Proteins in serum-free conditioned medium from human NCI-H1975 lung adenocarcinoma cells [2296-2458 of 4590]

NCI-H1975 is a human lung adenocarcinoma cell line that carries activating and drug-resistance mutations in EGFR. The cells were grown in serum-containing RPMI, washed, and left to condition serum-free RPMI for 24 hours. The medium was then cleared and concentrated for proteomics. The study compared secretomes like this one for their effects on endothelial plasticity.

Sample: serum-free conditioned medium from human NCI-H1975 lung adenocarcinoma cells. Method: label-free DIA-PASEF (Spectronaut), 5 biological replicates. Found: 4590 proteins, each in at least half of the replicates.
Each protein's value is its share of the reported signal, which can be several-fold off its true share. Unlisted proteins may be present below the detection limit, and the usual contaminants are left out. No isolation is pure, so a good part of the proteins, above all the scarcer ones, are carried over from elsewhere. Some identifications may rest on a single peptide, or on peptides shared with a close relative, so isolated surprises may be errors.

{"gene": "ACSL3", "protein_name": "Fatty acid CoA ligase Acsl3", "amount (ppm)": 38, "detected_in": "5/5"}
{"gene": "RAB3GAP1", "protein_name": "Rab3 GTPase-activating protein catalytic subunit", "amount (ppm)": 38, "detected_in": "5/5"}
{"gene": "C1QTNF3", "protein_name": "Complement C1q tumor necrosis factor-related protein 3", "amount (ppm)": 38, "detected_in": "5/5"}
{"gene": "CACHD1", "protein_name": "VWFA and cache domain-containing protein 1", "amount (ppm)": 38, "detected_in": "5/5"}
{"gene": "SLC44A1", "protein_name": "Choline transporter-like protein 1", "amount (ppm)": 38, "detected_in": "5/5"}
{"gene": "MTHFD2", "protein_name": "Bifunctional methylenetetrahydrofolate dehydrogenase/cyclohydrolase, mitochondrial", "amount (ppm)": 38, "detected_in": "5/5"}
{"gene": "MAPK14", "protein_name": "Mitogen-activated protein kinase 14", "amount (ppm)": 38, "detected_in": "5/5"}
{"gene": "CRELD1", "protein_name": "Protein disulfide isomerase CRELD1", "amount (ppm)": 38, "detected_in": "5/5"}
{"gene": "MTA2", "protein_name": "Metastasis-associated protein MTA2", "amount (ppm)": 38, "detected_in": "5/5"}
{"gene": "GATAD1", "protein_name": "GATA zinc finger domain-containing protein 1", "amount (ppm)": 38, "detected_in": "4/5"}
{"gene": "DNM1L", "protein_name": "Dynamin-1-like protein", "amount (ppm)": 38, "detected_in": "5/5"}
{"gene": "PPP1R12A", "protein_name": "Protein phosphatase 1 regulatory subunit 12A", "amount (ppm)": 38, "detected_in": "5/5"}
{"gene": "RRS1", "protein_name": "Ribosome biogenesis regulatory protein homolog", "amount (ppm)": 38, "detected_in": "5/5"}
{"gene": "TMUB1", "protein_name": "Transmembrane and ubiquitin-like domain-containing protein 1", "amount (ppm)": 38, "detected_in": "4/5"}
{"gene": "SNRNP40", "protein_name": "U5 small nuclear ribonucleoprotein 40 kDa protein", "amount (ppm)": 38, "detected_in": "5/5"}
{"gene": "SMC3", "protein_name": "Structural maintenance of chromosomes protein 3", "amount (ppm)": 38, "detected_in": "5/5"}
{"gene": "AK3", "protein_name": "GTP:AMP phosphotransferase AK3, mitochondrial", "amount (ppm)": 38, "detected_in": "5/5"}
{"gene": "KYNU", "protein_name": "Kynureninase", "amount (ppm)": 38, "detected_in": "5/5"}
{"gene": "CPSF3", "protein_name": "Cleavage and polyadenylation specificity factor subunit 3", "amount (ppm)": 38, "detected_in": "5/5"}
{"gene": "MAPRE3", "protein_name": "Microtubule-associated protein RP/EB family member 3", "amount (ppm)": 38, "detected_in": "5/5"}
{"gene": "CHRAC1", "protein_name": "Chromatin accessibility complex protein 1", "amount (ppm)": 38, "detected_in": "5/5"}
{"gene": "EIF2B5", "protein_name": "Translation initiation factor eIF2B subunit epsilon", "amount (ppm)": 38, "detected_in": "5/5"}
{"gene": "SZRD1", "protein_name": "SUZ RNA-binding domain-containing", "amount (ppm)": 38, "detected_in": "5/5"}
{"gene": "PLSCR1", "protein_name": "Phospholipid scramblase 1", "amount (ppm)": 38, "detected_in": "5/5"}
{"gene": "AASDHPPT", "protein_name": "L-aminoadipate-semialdehyde dehydrogenase-phosphopantetheinyl transferase", "amount (ppm)": 38, "detected_in": "5/5"}
{"gene": "BST1", "protein_name": "ADP-ribosyl cyclase/cyclic ADP-ribose hydrolase 2", "amount (ppm)": 38, "detected_in": "5/5"}
{"gene": "HSD17B11", "protein_name": "Estradiol 17-beta-dehydrogenase 11", "amount (ppm)": 38, "detected_in": "3/5"}
{"gene": "APPL1", "protein_name": "DCC-interacting protein 13-alpha", "amount (ppm)": 38, "detected_in": "5/5"}
{"gene": "IFIT2", "protein_name": "Interferon-induced protein with tetratricopeptide repeats 2", "amount (ppm)": 38, "detected_in": "5/5"}
{"gene": "TPP2", "protein_name": "Tripeptidyl-peptidase 2", "amount (ppm)": 38, "detected_in": "5/5"}
{"gene": "MGAT5", "protein_name": "Alpha-1,6-mannosylglycoprotein 6-beta-N-acetylglucosaminyltransferase A", "amount (ppm)": 38, "detected_in": "5/5"}
{"gene": "EBNA1BP2", "protein_name": "Probable rRNA-processing protein EBP2", "amount (ppm)": 38, "detected_in": "5/5"}
{"gene": "B4GALT4", "protein_name": "Beta-1,4-galactosyltransferase 4", "amount (ppm)": 37, "detected_in": "5/5"}
{"gene": "LYN", "protein_name": "Tyrosine-protein kinase Lyn", "amount (ppm)": 37, "detected_in": "5/5"}
{"gene": "SECTM1", "protein_name": "Secreted and transmembrane protein 1", "amount (ppm)": 37, "detected_in": "5/5"}
{"gene": "RPLP1", "protein_name": "Large ribosomal subunit protein P1", "amount (ppm)": 37, "detected_in": "5/5"}
{"gene": "CSTF3", "protein_name": "Cleavage stimulation factor subunit 3", "amount (ppm)": 37, "detected_in": "5/5"}
{"gene": "ZFPL1", "protein_name": "Zinc finger protein-like 1", "amount (ppm)": 37, "detected_in": "5/5"}
{"gene": "ASDURF", "protein_name": "ASNSD1 upstream open reading frame protein", "amount (ppm)": 37, "detected_in": "5/5"}
{"gene": "LIMS1", "protein_name": "LIM and senescent cell antigen-like-containing domain protein 1", "amount (ppm)": 37, "detected_in": "5/5"}
{"gene": "L1RE1", "protein_name": "LINE-1 retrotransposable element ORF1 protein", "amount (ppm)": 37, "detected_in": "5/5"}
{"gene": "SNRPGP15/SNRPG", "protein_name": "Putative small nuclear ribonucleoprotein G-like protein 15", "amount (ppm)": 37, "detected_in": "5/5"}
{"gene": "RBBP5", "protein_name": "Retinoblastoma-binding protein 5", "amount (ppm)": 37, "detected_in": "5/5"}
{"gene": "COPS5", "protein_name": "COP9 signalosome complex subunit 5", "amount (ppm)": 37, "detected_in": "5/5"}
{"gene": "RAE1", "protein_name": "mRNA export factor RAE1", "amount (ppm)": 37, "detected_in": "5/5"}
{"gene": "APLP1", "protein_name": "Amyloid beta precursor like protein 1", "amount (ppm)": 37, "detected_in": "5/5"}
{"gene": "NEO1", "protein_name": "Neogenin", "amount (ppm)": 37, "detected_in": "5/5"}
{"gene": "OGFOD1", "protein_name": "Prolyl 3-hydroxylase OGFOD1", "amount (ppm)": 37, "detected_in": "5/5"}
{"gene": "HS1BP3", "protein_name": "HCLS1-binding protein 3", "amount (ppm)": 37, "detected_in": "5/5"}
{"gene": "BAZ1B", "protein_name": "Tyrosine-protein kinase BAZ1B", "amount (ppm)": 37, "detected_in": "5/5"}
{"gene": "TIMELESS", "protein_name": "Protein timeless homolog", "amount (ppm)": 37, "detected_in": "5/5"}
{"gene": "UBXN1", "protein_name": "UBX domain-containing protein 1", "amount (ppm)": 37, "detected_in": "5/5"}
{"gene": "ESRP1", "protein_name": "Epithelial splicing regulatory protein 1", "amount (ppm)": 37, "detected_in": "5/5"}
{"gene": "GRSF1", "protein_name": "G-rich sequence factor 1", "amount (ppm)": 37, "detected_in": "5/5"}
{"gene": "CAT", "protein_name": "Catalase", "amount (ppm)": 37, "detected_in": "5/5"}
{"gene": "GRWD1", "protein_name": "Glutamate-rich WD repeat-containing protein 1", "amount (ppm)": 37, "detected_in": "5/5"}
{"gene": "TWF2", "protein_name": "Twinfilin-2", "amount (ppm)": 37, "detected_in": "5/5"}
{"gene": "SLC44A2", "protein_name": "Choline transporter-like protein 2", "amount (ppm)": 37, "detected_in": "5/5"}
{"gene": "PPP6R1", "protein_name": "Serine/threonine-protein phosphatase 6 regulatory subunit 1", "amount (ppm)": 37, "detected_in": "5/5"}
{"gene": "RGMB", "protein_name": "Repulsive guidance molecule B", "amount (ppm)": 37, "detected_in": "5/5"}
{"gene": "AGFG1", "protein_name": "Arf-GAP domain and FG repeat-containing protein 1", "amount (ppm)": 37, "detected_in": "5/5"}
{"gene": "PPP2R5D", "protein_name": "Serine/threonine-protein phosphatase 2A 56 kDa regulatory subunit delta isoform", "amount (ppm)": 36, "detected_in": "5/5"}
{"gene": "ADAR", "protein_name": "Double-stranded RNA-specific adenosine deaminase", "amount (ppm)": 36, "detected_in": "5/5"}
{"gene": "MGAT2", "protein_name": "Alpha-1,6-mannosyl-glycoprotein 2-beta-N-acetylglucosaminyltransferase", "amount (ppm)": 36, "detected_in": "5/5"}
{"gene": "SIRT5", "protein_name": "NAD-dependent protein deacylase sirtuin-5, mitochondrial", "amount (ppm)": 36, "detected_in": "5/5"}
{"gene": "COL6A3", "protein_name": "Collagen alpha-3(VI) chain", "amount (ppm)": 36, "detected_in": "5/5"}
{"gene": "PDXP", "protein_name": "Chronophin", "amount (ppm)": 36, "detected_in": "5/5"}
{"gene": "C1QTNF1", "protein_name": "Complement C1q tumor necrosis factor-related protein 1", "amount (ppm)": 36, "detected_in": "5/5"}
{"gene": "NUBP1", "protein_name": "Cytosolic Fe-S cluster assembly factor NUBP1", "amount (ppm)": 36, "detected_in": "5/5"}
{"gene": "NADSYN1", "protein_name": "Glutamine-dependent NAD(+) synthetase", "amount (ppm)": 36, "detected_in": "5/5"}
{"gene": "HERC4", "protein_name": "Probable E3 ubiquitin-protein ligase HERC4", "amount (ppm)": 36, "detected_in": "5/5"}
{"gene": "GABARAPL1", "protein_name": "Gamma-aminobutyric acid receptor-associated protein-like 1", "amount (ppm)": 36, "detected_in": "5/5"}
{"gene": "CNOT1", "protein_name": "CCR4-NOT transcription complex subunit 1", "amount (ppm)": 36, "detected_in": "5/5"}
{"gene": "STAM2", "protein_name": "Signal transducing adapter molecule 2", "amount (ppm)": 36, "detected_in": "5/5"}
{"gene": "INF2", "protein_name": "Inverted formin-2", "amount (ppm)": 36, "detected_in": "5/5"}
{"gene": "CLDN3", "protein_name": "Claudin-3", "amount (ppm)": 36, "detected_in": "5/5"}
{"gene": "CCAR2", "protein_name": "Cell cycle and apoptosis regulator protein 2", "amount (ppm)": 36, "detected_in": "5/5"}
{"gene": "ARMC10", "protein_name": "Armadillo repeat-containing protein 10", "amount (ppm)": 36, "detected_in": "4/5"}
{"gene": "SNX1", "protein_name": "Sorting nexin-1", "amount (ppm)": 36, "detected_in": "5/5"}
{"gene": "OTUD6B", "protein_name": "Deubiquitinase OTUD6B", "amount (ppm)": 36, "detected_in": "5/5"}
{"gene": "MICAL1", "protein_name": "[F-actin]-monooxygenase MICAL1", "amount (ppm)": 36, "detected_in": "5/5"}
{"gene": "COPG2", "protein_name": "Coatomer subunit gamma-2", "amount (ppm)": 36, "detected_in": "5/5"}
{"gene": "BACC1", "protein_name": "BPTF-associated chromatin complex component 1", "amount (ppm)": 36, "detected_in": "5/5"}
{"gene": "POFUT1", "protein_name": "GDP-fucose protein O-fucosyltransferase 1", "amount (ppm)": 36, "detected_in": "5/5"}
{"gene": "MGAT4B", "protein_name": "Alpha-1,3-mannosyl-glycoprotein 4-beta-N-acetylglucosaminyltransferase B", "amount (ppm)": 36, "detected_in": "5/5"}
{"gene": "H1-10", "protein_name": "Histone H1.10", "amount (ppm)": 36, "detected_in": "5/5"}
{"gene": "SART1", "protein_name": "U4/U6.U5 tri-snRNP-associated protein 1", "amount (ppm)": 36, "detected_in": "5/5"}
{"gene": "TSPAN6", "protein_name": "Tetraspanin-6", "amount (ppm)": 36, "detected_in": "5/5"}
{"gene": "SNRPB2", "protein_name": "U2 small nuclear ribonucleoprotein B''", "amount (ppm)": 36, "detected_in": "5/5"}
{"gene": "ARHGEF5", "protein_name": "Rho guanine nucleotide exchange factor 5", "amount (ppm)": 36, "detected_in": "5/5"}
{"gene": "LRP2", "protein_name": "Low-density lipoprotein receptor-related protein 2", "amount (ppm)": 36, "detected_in": "4/5"}
{"gene": "COX4I1", "protein_name": "Cytochrome c oxidase subunit 4 isoform 1, mitochondrial", "amount (ppm)": 36, "detected_in": "5/5"}
{"gene": "EPS8", "protein_name": "Epidermal growth factor receptor kinase substrate 8", "amount (ppm)": 36, "detected_in": "5/5"}
{"gene": "KMT2A", "protein_name": "Histone-lysine N-methyltransferase 2A", "amount (ppm)": 36, "detected_in": "5/5"}
{"gene": "LRP1", "protein_name": "Prolow-density lipoprotein receptor-related protein 1", "amount (ppm)": 36, "detected_in": "5/5"}
{"gene": "ENDOD1", "protein_name": "Endonuclease domain-containing 1 protein", "amount (ppm)": 36, "detected_in": "5/5"}
{"gene": "CPSF2", "protein_name": "Cleavage and polyadenylation specificity factor subunit 2", "amount (ppm)": 36, "detected_in": "5/5"}
{"gene": "IQGAP2", "protein_name": "Ras GTPase-activating-like protein IQGAP2", "amount (ppm)": 36, "detected_in": "5/5"}
{"gene": "ZNF814/ZNF552", "protein_name": "Zinc finger protein 814", "amount (ppm)": 36, "detected_in": "4/5"}
{"gene": "MAPK9", "protein_name": "Mitogen-activated protein kinase 9", "amount (ppm)": 36, "detected_in": "5/5"}
{"gene": "OXSR1", "protein_name": "Serine/threonine-protein kinase OSR1", "amount (ppm)": 36, "detected_in": "5/5"}
{"gene": "ARFGAP2", "protein_name": "ADP-ribosylation factor GTPase-activating protein 2", "amount (ppm)": 36, "detected_in": "5/5"}
{"gene": "ACSL4", "protein_name": "Long-chain-fatty-acid--CoA ligase 4", "amount (ppm)": 36, "detected_in": "5/5"}
{"gene": "EEFSEC", "protein_name": "Selenocysteine-specific elongation factor", "amount (ppm)": 36, "detected_in": "5/5"}
{"gene": "CLIP1", "protein_name": "CAP-Gly domain-containing linker protein 1", "amount (ppm)": 36, "detected_in": "5/5"}
{"gene": "RPL37A", "protein_name": "Large ribosomal subunit protein eL43", "amount (ppm)": 36, "detected_in": "5/5"}
{"gene": "PSMG1", "protein_name": "Proteasome assembly chaperone 1", "amount (ppm)": 35, "detected_in": "5/5"}
{"gene": "DNAJC3", "protein_name": "DnaJ homolog subfamily C member 3", "amount (ppm)": 35, "detected_in": "5/5"}
{"gene": "TXNRD2", "protein_name": "Thioredoxin reductase 2, mitochondrial", "amount (ppm)": 35, "detected_in": "5/5"}
{"gene": "PTPN1", "protein_name": "Tyrosine-protein phosphatase non-receptor type 1", "amount (ppm)": 35, "detected_in": "5/5"}
{"gene": "PCK2", "protein_name": "Phosphoenolpyruvate carboxykinase [GTP], mitochondrial", "amount (ppm)": 35, "detected_in": "5/5"}
{"gene": "MICAL3", "protein_name": "[F-actin]-monooxygenase MICAL3", "amount (ppm)": 35, "detected_in": "5/5"}
{"gene": "SMU1", "protein_name": "WD40 repeat-containing protein SMU1", "amount (ppm)": 35, "detected_in": "5/5"}
{"gene": "NME3", "protein_name": "Nucleoside diphosphate kinase 3", "amount (ppm)": 35, "detected_in": "5/5"}
{"gene": "IDH3A", "protein_name": "Isocitrate dehydrogenase [NAD] subunit alpha, mitochondrial", "amount (ppm)": 35, "detected_in": "5/5"}
{"gene": "RWDD4", "protein_name": "RWD domain-containing protein 4", "amount (ppm)": 35, "detected_in": "5/5"}
{"gene": "SUCLG1", "protein_name": "Succinate--CoA ligase [ADP/GDP-forming] subunit alpha, mitochondrial", "amount (ppm)": 35, "detected_in": "5/5"}
{"gene": "WDR48", "protein_name": "WD repeat-containing protein 48", "amount (ppm)": 35, "detected_in": "5/5"}
{"gene": "TIGAR", "protein_name": "Fructose-2,6-bisphosphatase TIGAR", "amount (ppm)": 35, "detected_in": "5/5"}
{"gene": "YME1L1", "protein_name": "ATP-dependent zinc metalloprotease YME1L1", "amount (ppm)": 35, "detected_in": "5/5"}
{"gene": "UBQLN4", "protein_name": "Ubiquilin-4", "amount (ppm)": 35, "detected_in": "5/5"}
{"gene": "PXN", "protein_name": "Paxillin", "amount (ppm)": 35, "detected_in": "5/5"}
{"gene": "NAA20", "protein_name": "N-alpha-acetyltransferase 20", "amount (ppm)": 35, "detected_in": "5/5"}
{"gene": "TSG101", "protein_name": "Tumor susceptibility gene 101 protein", "amount (ppm)": 35, "detected_in": "5/5"}
{"gene": "PREPL", "protein_name": "Prolyl endopeptidase-like", "amount (ppm)": 35, "detected_in": "5/5"}
{"gene": "GALNT1", "protein_name": "Polypeptide N-acetylgalactosaminyltransferase 1", "amount (ppm)": 35, "detected_in": "5/5"}
{"gene": "LY96", "protein_name": "Lymphocyte antigen 96", "amount (ppm)": 35, "detected_in": "5/5"}
{"gene": "SNX8", "protein_name": "Sorting nexin-8", "amount (ppm)": 35, "detected_in": "5/5"}
{"gene": "AZGP1", "protein_name": "Zinc-alpha-2-glycoprotein", "amount (ppm)": 35, "detected_in": "5/5"}
{"gene": "SPECC1L", "protein_name": "Cytospin-A", "amount (ppm)": 35, "detected_in": "5/5"}
{"gene": "PPM1B", "protein_name": "Protein phosphatase 1B", "amount (ppm)": 35, "detected_in": "5/5"}
{"gene": "UBE2L6", "protein_name": "Ubiquitin/ISG15-conjugating enzyme E2 L6", "amount (ppm)": 35, "detected_in": "5/5"}
{"gene": "FHOD1", "protein_name": "FH1/FH2 domain-containing protein 1", "amount (ppm)": 35, "detected_in": "5/5"}
{"gene": "LGI3", "protein_name": "Leucine-rich repeat LGI family member 3", "amount (ppm)": 35, "detected_in": "4/5"}
{"gene": "GNB1L", "protein_name": "Guanine nucleotide-binding protein subunit beta-like protein 1", "amount (ppm)": 35, "detected_in": "5/5"}
{"gene": "NIPSNAP1", "protein_name": "Protein NipSnap homolog 1", "amount (ppm)": 35, "detected_in": "5/5"}
{"gene": "ARIH1", "protein_name": "E3 ubiquitin-protein ligase ARIH1", "amount (ppm)": 35, "detected_in": "5/5"}
{"gene": "XYLB", "protein_name": "Xylulose kinase", "amount (ppm)": 35, "detected_in": "5/5"}
{"gene": "TSPAN4", "protein_name": "Tetraspanin-4", "amount (ppm)": 35, "detected_in": "5/5"}
{"gene": "FXR1", "protein_name": "RNA-binding protein FXR1", "amount (ppm)": 35, "detected_in": "5/5"}
{"gene": "DIABLO", "protein_name": "Diablo IAP-binding mitochondrial protein", "amount (ppm)": 35, "detected_in": "5/5"}
{"gene": "XRN2", "protein_name": "5'-3' exoribonuclease 2", "amount (ppm)": 35, "detected_in": "5/5"}
{"gene": "NRCAM", "protein_name": "Neuronal cell adhesion molecule", "amount (ppm)": 35, "detected_in": "5/5"}
{"gene": "USP9X", "protein_name": "Ubiquitin carboxyl-terminal hydrolase 9X", "amount (ppm)": 34, "detected_in": "5/5"}
{"gene": "TOMM70", "protein_name": "Mitochondrial import receptor subunit TOM70", "amount (ppm)": 34, "detected_in": "5/5"}
{"gene": "NUF2", "protein_name": "Kinetochore protein Nuf2", "amount (ppm)": 34, "detected_in": "5/5"}
{"gene": "BCAT2", "protein_name": "Branched-chain-amino-acid aminotransferase, mitochondrial", "amount (ppm)": 34, "detected_in": "5/5"}
{"gene": "SRP72", "protein_name": "Signal recognition particle subunit SRP72", "amount (ppm)": 34, "detected_in": "5/5"}
{"gene": "PDCD4", "protein_name": "Programmed cell death protein 4", "amount (ppm)": 34, "detected_in": "5/5"}
{"gene": "CRAT", "protein_name": "Carnitine O-acetyltransferase", "amount (ppm)": 34, "detected_in": "5/5"}
{"gene": "ALDH3A1", "protein_name": "Aldehyde dehydrogenase, dimeric NADP-preferring", "amount (ppm)": 34, "detected_in": "3/5"}
{"gene": "USP10", "protein_name": "Ubiquitin carboxyl-terminal hydrolase 10", "amount (ppm)": 34, "detected_in": "5/5"}
{"gene": "NDUFAF2", "protein_name": "NADH dehydrogenase [ubiquinone] 1 alpha subcomplex assembly factor 2", "amount (ppm)": 34, "detected_in": "5/5"}
{"gene": "SAR1A", "protein_name": "Small COPII coat GTPase SAR1A", "amount (ppm)": 34, "detected_in": "5/5"}
{"gene": "METAP1", "protein_name": "Methionine aminopeptidase 1", "amount (ppm)": 34, "detected_in": "5/5"}
{"gene": "NFYC", "protein_name": "Nuclear transcription factor Y subunit gamma", "amount (ppm)": 34, "detected_in": "5/5"}
{"gene": "MYO1D", "protein_name": "Unconventional myosin-Id", "amount (ppm)": 34, "detected_in": "5/5"}
{"gene": "NF2", "protein_name": "Merlin", "amount (ppm)": 34, "detected_in": "5/5"}
{"gene": "SNW1", "protein_name": "SNW domain-containing protein 1", "amount (ppm)": 34, "detected_in": "5/5"}
{"gene": "MPZL1", "protein_name": "Myelin protein zero-like protein 1", "amount (ppm)": 34, "detected_in": "5/5"}
{"gene": "DPF2", "protein_name": "Zinc finger protein ubi-d4", "amount (ppm)": 34, "detected_in": "5/5"}
{"gene": "UBAC1", "protein_name": "Ubiquitin-associated domain-containing protein 1", "amount (ppm)": 34, "detected_in": "5/5"}
{"gene": "ABCF1", "protein_name": "ATP-binding cassette sub-family F member 1", "amount (ppm)": 34, "detected_in": "5/5"}